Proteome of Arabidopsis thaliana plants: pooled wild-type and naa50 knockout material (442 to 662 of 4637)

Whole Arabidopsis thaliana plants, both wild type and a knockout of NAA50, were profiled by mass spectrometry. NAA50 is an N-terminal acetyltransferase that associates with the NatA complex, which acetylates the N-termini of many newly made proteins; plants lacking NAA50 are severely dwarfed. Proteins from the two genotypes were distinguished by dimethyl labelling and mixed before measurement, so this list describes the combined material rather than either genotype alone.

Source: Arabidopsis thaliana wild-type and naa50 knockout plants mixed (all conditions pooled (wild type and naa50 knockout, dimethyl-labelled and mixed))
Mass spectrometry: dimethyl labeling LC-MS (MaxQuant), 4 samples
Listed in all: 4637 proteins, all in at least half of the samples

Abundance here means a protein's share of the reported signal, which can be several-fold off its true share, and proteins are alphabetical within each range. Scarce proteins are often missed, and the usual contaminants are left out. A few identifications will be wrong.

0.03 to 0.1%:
AAC2 – ADP,ATP carrier protein 2, mitochondrial [P40941]
ACO2 – Aconitate hydratase 2, mitochondrial [Q94A28]
AGP31 – Non-classical arabinogalactan protein 31 [Q9FZA2]
APA1 – Aspartic proteinase A1 [O65390]
APXS – L-ascorbate peroxidase S, chloroplastic/mitochondrial [Q42592]
ASP1 – Aspartate aminotransferase, mitochondrial [P46643]
ASP2 – Aspartate aminotransferase, cytoplasmic isozyme 1 [P46645]
At1g03680 – Thioredoxin M1, chloroplastic [O48737]
At1g06690 – Uncharacterized oxidoreductase At1g06690, chloroplastic [Q94A68]
At1g09620 – Leucine--tRNA ligase, cytoplasmic [F4I116]
At1g13930 – Nodulin-related protein 2 [Q9XI93]
At1g17220 – Translation initiation factor IF-2, chloroplastic [Q9SHI1]
At1g21500 – (thale cress) hypothetical protein [AT1G21500]
At1g23190 – Probable phosphoglucomutase, cytoplasmic 1 [O49299]
At1g49750 – At1g49750 [AT1G49750]
At1g52510 – (thale cress) hypothetical protein [AT1G52510]
At1g58270 – Expressed protein [AT1G58270]
At1g67280 – Probable lactoylglutathione lyase, chloroplastic [Q8W593]
AT1G74730.1
At1g76160 – SKU5 similar 5 [AT1G76160]
At2g23370 – Cyclin delta-3 [AT2G23370]
At2g27680 – At2g27680/F15K20.22 [AT2G27680]
At2g27730 – Uncharacterized protein At2g27730, mitochondrial [Q9ZUX4]
At2g32240 – At2g32240/F22D22.1 [AT2G32240]
At2g34460 – Uncharacterized protein At2g34460, chloroplastic [Q8H124]
At2g42690 – Phospholipase A1-IIdelta [Q9SJI7]
AT2S4 – 2S seed storage protein 4 [P15460]
At3g05900 – Uncharacterized protein [AT3G05900]
At3g11710 – Lysine--tRNA ligase, cytoplasmic [Q9ZPI1]
At3g24170 – Glutathione reductase, cytosolic [P48641]
AT3G27160.1 – GLUCOSE HYPERSENSITIVE 1
At3g28220 – AT3g28220/T19D11_3 [AT3G28220]
At3g52990 – Pyruvate kinase [AT3G52990]
At3g55410 – 2-oxoglutarate dehydrogenase, E1 subunit-like protein [AT3G55410]
At3g58140 – Phenylalanine--tRNA ligase, chloroplastic/mitochondrial [Q94K73]
At3g62120 – Proline--tRNA ligase, cytoplasmic [Q9M1R2]
At4g15610 – CASP-like protein 1D1 [Q9FE29]
At4g17560 – Large ribosomal subunit protein bL19cz [Q8W463]
At4g24830 – Argininosuccinate synthase, chloroplastic [Q9SZX3]
At4g26910 – Dihydrolipoyllysine-residue succinyltransferase component of 2-oxoglutarate dehydrogenase complex 2, mitochondrial [Q8H107]
At4g31490 – Coatomer subunit beta-2 [Q9SV20]
AT5G08540.1
At5g18400 – Anamorsin homolog [Q8L7Z3]
AT5G59840.1
At5g66530 – glucose-6-phosphate 1-epimerase [AT5G66530]
BGAL10 – Beta-galactosidase 10 [Q9FN08]
BGLU18 – Beta-D-glucopyranosyl abscisate beta-glucosidase [Q9SE50]
BXL4 – Beta-D-xylosidase 4 [Q9FLG1]
CAM6/CAM7 – Calmodulin-6 [Q03509]
CCD4 – Probable carotenoid cleavage dioxygenase 4, chloroplastic [O49675]
CCT3 – T-complex protein 1 subunit gamma [Q84WV1]
CCT4 – T-complex protein 1 subunit delta [Q9LV21]
CCT8 – T-complex protein 1 subunit theta [Q94K05]
CHLI1 – Magnesium-chelatase subunit ChlI-1, chloroplastic [P16127]
CHLM – Magnesium protoporphyrin IX methyltransferase, chloroplastic [Q9SW18]
CLPB3 – Chaperone protein ClpB3, chloroplastic [Q9LF37]
CLPP4 – ATP-dependent Clp protease proteolytic subunit 4, chloroplastic [Q94B60]
CLPP5 – ATP-dependent Clp protease proteolytic subunit 5, chloroplastic [Q9S834]
CP33 – RNA-binding protein CP33, chloroplastic [Q39061]
CPK12 – Calcium-dependent protein kinase 12 [Q42396]
CPX1 – Coproporphyrinogen-III oxidase 1, chloroplastic [Q9LR75]
CRD1 – Magnesium-protoporphyrin IX monomethyl ester [oxidative] cyclase, chloroplastic [Q9M591]
CYP18-3 – Peptidyl-prolyl cis-trans isomerase CYP18-3 [P34790]
CYP19-1 – Peptidyl-prolyl cis-trans isomerase CYP19-1 [Q38900]
CYP38 – Peptidyl-prolyl cis-trans isomerase CYP38, chloroplastic [Q9SSA5]
DAP – LL-diaminopimelate aminotransferase, chloroplastic [Q93ZN9]
DBP – Remorin [O80837]
DIT1 – Dicarboxylate transporter 1, chloroplastic [Q9LXV3]
DRP1A – Phragmoplastin DRP1A [P42697]
ELF5A-2 – Eukaryotic translation initiation factor 5A-2 [Q93VP3]
EMB2360 – Glutathione reductase, chloroplastic [P42770]
EMB3003 – Dihydrolipoyllysine-residue acetyltransferase component 5 of pyruvate dehydrogenase complex, chloroplastic [Q9C8P0]
FIB1 – rRNA 2'-O-methyltransferase fibrillarin 1 [Q9FEF8]
FLA13 – Fasciclin-like arabinogalactan protein 13 [Q9FFH6]
FLA9 – Fasciclin-like arabinogalactan protein 9 [Q9ZWA8]
GBSS1 – Granule-bound starch synthase 1, chloroplastic/amyloplastic [Q9MAQ0]
GDH1 – Glutamate dehydrogenase 1 [Q43314]
GDH2 – Glutamate dehydrogenase 2 [Q38946]
GER3 – Germin-like protein subfamily 3 member 3 [P94072]
GGAT2 – Glutamate--glyoxylate aminotransferase 2 [Q9S7E9]
GLX1 – Lactoylglutathione lyase GLX1 [O65398]
GLYR1 – Glyoxylate/succinic semialdehyde reductase 1 [Q9LSV0]
GPX6 – Probable phospholipid hydroperoxide glutathione peroxidase 6, mitochondrial [O48646]
GRF2 – 14-3-3-like protein GF14 omega [Q01525]
GSL-OH – Probable 2-oxoacid dependent dioxygenase [Q9SKK4]
HCF173 – Protein HIGH CHLOROPHYLL FLUORESCENCE PHENOTYPE 173, chloroplastic [Q8W4D6]
HHL1 – Protein HHL1, chloroplastic [Q8LDL0]
HSP70-9 – Heat shock 70 kDa protein 9, mitochondrial [Q8GUM2]
IDH5 – Isocitrate dehydrogenase [NAD] catalytic subunit 5, mitochondrial [Q945K7]
ISE2 – DExH-box ATP-dependent RNA helicase DExH15 chloroplastic [B9DFG3]
ISPG – 4-hydroxy-3-methylbut-2-en-1-yl diphosphate synthase (ferredoxin), chloroplastic [F4K0E8]
JAL34 – Jacalin-related lectin 34 [O04310]
JAL35 – Jacalin-related lectin 35 [O04309]
KAB1 – Probable voltage-gated potassium channel subunit beta [O23016]
KEA1 – K(+) efflux antiporter 1, chloroplastic [Q9ZTZ7]
LACS4 – Long chain acyl-CoA synthetase 4 [Q9T0A0]
LHCA4 – Chlorophyll a-b binding protein 4, chloroplastic [P27521]
LPD2 – Dihydrolipoyl dehydrogenase 2, chloroplastic [F4JLP5]
LTP1 – Non-specific lipid-transfer protein 1 [Q42589]
METK3 – S-adenosylmethionine synthase 3 [Q9SJL8]
MFP1 – MAR-binding filament-like protein 1 [Q9LW85]
NSP1 – Thiohydroximate-O-sulfate sulfur/sulfate-lyase (nitrile-forming) NSP1 [Q9SDM9]
OEP161 – Outer envelope pore protein 16-1, chloroplastic [Q9ZV24]
OHP2 – Light-harvesting complex-like protein OHP2, chloroplastic [Q9FEC1]
OOP – Organellar oligopeptidase A, chloroplastic/mitochondrial [Q94AM1]
PDIL2-1 – Protein disulfide-isomerase like 2-1 [O22263]
PER12 – Peroxidase 12 [Q96520]
PER22 – Peroxidase 22 [P24102]
PER70 – Peroxidase 70 [Q9FMI7]
PEX11D – Peroxisomal membrane protein 11D [O80845]
PGD2 – 6-phosphogluconate dehydrogenase, decarboxylating 2 [Q9FWA3]
PGDH3 – D-3-phosphoglycerate dehydrogenase 3, chloroplastic [Q9LT69]
PGIC – Glucose-6-phosphate isomerase, cytosolic [P34795]
PGRL1A – PGR5-like protein 1A, chloroplastic [Q8H112]
PHB3 – Prohibitin-3, mitochondrial [O04331]
PHS1 – Alpha-glucan phosphorylase 1 [Q9LIB2]
PIP1-2 – Aquaporin PIP1-2 [Q06611]
PIP1-3 – Aquaporin PIP1-3 [Q08733]
PKP1 – Plastidial pyruvate kinase 1, chloroplastic [Q9LIK0]
PLC2 – Phosphoinositide phospholipase C 2 [Q39033]
PNSB1 – Photosynthetic NDH subunit of subcomplex B 1, chloroplastic [Q9S9N6]
POP2 – Gamma-aminobutyrate transaminase POP2, mitochondrial [Q94CE5]
PP2AA1 – Serine/threonine-protein phosphatase 2A 65 kDa regulatory subunit A alpha isoform [Q38845]
PPC1 – Phosphoenolpyruvate carboxylase 1 [Q9MAH0]
PPL1 – PsbP-like protein 1, chloroplastic [P82538]
PSBR – Photosystem II 10 kDa polypeptide, chloroplastic [P27202]
PSRP2 – Small ribosomal subunit protein cS22 [Q8VYM4]
RABD2C – Ras-related protein RABD2c [Q9SEH3]
RH3 – DEAD-box ATP-dependent RNA helicase 3, chloroplastic [Q8L7S8]
RIDA – Reactive Intermediate Deaminase A, chloroplastic [Q94JQ4]
RPL13AA – Large ribosomal subunit protein uL13z [Q9SFU1]
rpl14 – Large ribosomal subunit protein uL14c [P56792]
RPL15A/RPL15B – Large ribosomal subunit protein eL15z [O23515]
RPL27C – Large ribosomal subunit protein eL27x [P51419]
RPL29 – Large ribosomal subunit protein uL29c [Q9FJP3]
RPL30C/RPL30A – Large ribosomal subunit protein eL30x [Q9LSA3]
RPL31 – Large ribosomal subunit protein bL31c [Q9FWS4]
RPL37A/RPL37C – Large ribosomal subunit protein eL37z [Q8LFH7]
RPL7AB – Large ribosomal subunit protein eL8y [Q9LZH9]
RPL7C – Large ribosomal subunit protein uL30x [P60039]
RPN1A – 26S proteasome non-ATPase regulatory subunit 2 homolog A [Q9SIV2]
RPN5A – 26S proteasome non-ATPase regulatory subunit 12 homolog A [Q9FIB6]
RPN7 – 26S proteasome non-ATPase regulatory subunit 6 homolog [Q93Y35]
RPP2B – Large ribosomal subunit protein P2y [Q9SLF7]
RPS10B – Small ribosomal subunit protein eS10y [Q9FFS8]
RPS13 – Small ribosomal subunit protein uS13c [P42732]
rps15 – Small ribosomal subunit protein uS15c [P56805]
RPS15D – Small ribosomal subunit protein uS19x [Q9FY64]
RPS19C – Small ribosomal subunit protein eS19x [Q9FNP8]
RPS24A – Small ribosomal subunit protein eS24z [Q9SS17]
RPS3AA – Small ribosomal subunit protein eS1z [Q9CAV0]
RPS5A – Small ribosomal subunit protein uS7z [Q9ZUT9]
RPS7B – Small ribosomal subunit protein eS7y [Q9M885]
RPS7C – Small ribosomal subunit protein eS7x [Q8LD03]
rps8 – Small ribosomal subunit protein uS8c [P56801]
RPT1A – 26S proteasome regulatory subunit 7 homolog A [Q9SSB5]
RPT2B – 26S proteasome regulatory subunit 4 homolog B [Q9SL67]
SAR1A – Small COPII coat GTPase SAR1A [O04834]
SBT1.4 – Subtilisin-like protease SBT1.4 [Q9LVJ1]
SECA1 – Protein translocase subunit SECA1, chloroplastic [Q9SYI0]
SFR2 – Galactolipid galactosyltransferase SFR2, chloroplastic [Q93Y07]
SYT1 – Synaptotagmin-1 [Q9SKR2]
THI1 – Thiamine thiazole synthase, chloroplastic [Q38814]
THRRS – Threonine--tRNA ligase, mitochondrial 1 [O04630]
TIC55 – Protein TIC 55, chloroplastic [Q9SK50]
TOC159 – Translocase of chloroplast 159, chloroplastic [O81283]
TS1 – Threonine synthase 1, chloroplastic [Q9S7B5]
TSN1 – Ribonuclease TUDOR 1 [Q8VZG7]
UBA1 – Ubiquitin-activating enzyme E1 1 [P93028]
UGP2 – UTP--glucose-1-phosphate uridylyltransferase 2 [Q9M9P3]
XTH4 – Xyloglucan endotransglucosylase/hydrolase protein 4 [Q39099]

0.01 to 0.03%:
accD – Acetyl-coenzyme A carboxylase carboxyl transferase subunit beta, chloroplastic [P56765]
ACLB-1 – ATP-citrate synthase beta chain protein 1 [Q9C522]
AT1G03220.1
At1g04420 – Aldo/keto reducatase family protein [AT1G04420]
At1g21670 – (thale cress) hypothetical protein [AT1G21670]
At2g05310 – Transmembrane protein [AT2G05310]
AT2G30200.1 – EMBRYO DEFECTIVE 3147
At3g16530 – Lectin-like protein At3g16530 [Q9LK72]
At4g18810 – NAD(P)-binding Rossmann-fold superfamily protein [AT4G18810]
At5g11420 – BIIDXI-like protein At5g11420 [Q9LYE7]
At5g13450 – ATP synthase subunit O, mitochondrial [Q96251]
AT5G19820.1 – embryo defective 2734
At5g27470 – Serine--tRNA ligase, cytoplasmic [Q39230]
ATJ3 – Chaperone protein dnaJ 3 [Q94AW8]
BTF3 – Basic transcription factor 3 [Q9SMW7]
CAC2 – Biotin carboxylase, chloroplastic [O04983]
CCT1 – T-complex protein 1 subunit alpha [P28769]
CCT7 – T-complex protein 1 subunit eta [Q9SF16]
CLPT2 – ATP-dependent Clp protease ATP-binding subunit CLPT2, chloroplastic [Q8GW78]
CRT1 – Calreticulin-1 [O04151]
CSY4 – Citrate synthase 4, mitochondrial [P20115]
CYC1-2 – Cytochrome c1 2, heme protein, mitochondrial [Q9FKS5]
DHAD – Dihydroxy-acid dehydratase, chloroplastic [Q9LIR4]
DHAR1 – Glutathione S-transferase DHAR1, mitochondrial [Q9FWR4]
DHAR3 – Glutathione S-transferase DHAR3, chloroplastic [Q8LE52]
DIT2-1 – Dicarboxylate transporter 2.1, chloroplastic [Q9FMF7]
DRP2B – Dynamin-2B [Q9LQ55]
DSP4 – Phosphoglucan phosphatase DSP4, chloroplastic [Q9FEB5]
EMB1467 – NADH dehydrogenase [ubiquinone] iron-sulfur protein 1, mitochondrial [Q9FGI6]
EMB86 – Alanine--tRNA ligase, chloroplastic/mitochondrial [Q9FFC7]
FUM1 – Fumarate hydratase 1, mitochondrial [P93033]
GDPDL3 – Glycerophosphodiester phosphodiesterase GDPDL3 [Q9SZ11]
HXK1 – Hexokinase-1 [Q42525]
LSMT-L – [Fructose-bisphosphate aldolase]-lysine N-methyltransferase, chloroplastic [Q9XI84]
NDPK2 – Nucleoside diphosphate kinase II, chloroplastic [O64903]
PME18 – Pectinesterase/pectinesterase inhibitor 18 [Q1JPL7]
PPD6 – PsbP domain-containing protein 6, chloroplastic [Q9LXX5]
PSRP5 – Large ribosomal subunit protein cL37 [Q9LER7]
RALFL33 – Protein RALF-like 33 [Q8L9P8]
RGGC – RGG repeats nuclear RNA binding protein C [Q9LVT8]
RPN2 – Dolichyl-diphosphooligosaccharide--protein glycosyltransferase subunit 2 [Q93Z16]
RPN3A – 26S proteasome non-ATPase regulatory subunit 3 homolog A [Q9LNU4]
RPS10 – Small ribosomal subunit protein uS10c [Q9LK61]
rps11 – Small ribosomal subunit protein uS11c [P56802]
RRF – Ribosome-recycling factor, chloroplastic [Q9M1X0]
SBT1.7 – Subtilisin-like protease SBT1.7 [O65351]
SEC31B – Protein transport protein SEC31 homolog B [Q8L611]
TIL – Temperature-induced lipocalin-1 [Q9FGT8]
TOC75-3 – Protein TOC75-3, chloroplastic [Q9STE8]
ZEP – Zeaxanthin epoxidase, chloroplastic [Q9FGC7]